Glutathione S-transferase (PLEOSDRAFT_1055238) in Pleurotus ostreatus

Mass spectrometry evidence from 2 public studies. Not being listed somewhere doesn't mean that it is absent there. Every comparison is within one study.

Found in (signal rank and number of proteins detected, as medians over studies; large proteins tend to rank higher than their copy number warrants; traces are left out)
• cultured cells [#1100 of 3500 (2 studies, 1000 to 1100)]

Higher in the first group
• Pleurotus ostreatus mycelium grown in submerged culture; xylose only vs glucose only as carbon source: 9.8× (n=2)
• Pleurotus ostreatus mycelium grown in submerged culture; 30% glucose/70% xylose vs glucose only as carbon source: 2.1× (n=2)